Phosphotransferase (5571932), Aedes aegypti

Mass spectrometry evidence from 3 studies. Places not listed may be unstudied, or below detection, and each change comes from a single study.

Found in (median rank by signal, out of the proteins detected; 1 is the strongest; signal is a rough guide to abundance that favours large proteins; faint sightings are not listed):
  testis (Aedes aegypti with Wolbachia pipientis) — rank 220 of 2400 (1 study)
  Aag-2 cells (Aedes aegypti with Chikungunya virus) — rank 360 of 1300 (1 study)
  Aag-2 cells — rank 440 of 1400 (1 study)
  larva — rank 560 of 860 (1 study)
  embryo (Aedes aegypti with Wolbachia pipientis) — rank 700 of 1000 (1 study)

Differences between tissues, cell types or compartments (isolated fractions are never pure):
  early embryo vs testis, in Aedes aegypti: 4.6x lower (n=3)